== TG 18:1_18:2_24:0 ==

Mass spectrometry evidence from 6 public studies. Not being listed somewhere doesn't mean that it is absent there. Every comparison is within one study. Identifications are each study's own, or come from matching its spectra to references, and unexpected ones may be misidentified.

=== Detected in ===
* dedifferentiated liposarcoma cells (Homo sapiens): 1 study
* blood plasma (Homo sapiens): 1 study
* white adipose tissue (Homo sapiens): 1 study
* basal ganglia (Mus musculus): 1 study
* cerebellum (Mus musculus): 1 study
* cerebral cortex (Mus musculus): 1 study
* hippocampus (Mus musculus): 1 study
* hypothalamus (Mus musculus): 1 study
* medulla (Mus musculus): 1 study
* midbrain (Mus musculus): 1 study
* olfactory bulb (Mus musculus): 1 study
* pons (Mus musculus): 1 study
* thalamus (Mus musculus): 1 study
* blood plasma (Mus musculus): 1 study
* inguinal adipose tissue (Mus musculus): 1 study
* perigonadal adipose tissue (Mus musculus): 1 study
* perigonadal white adipose tissue (Mus musculus): 1 study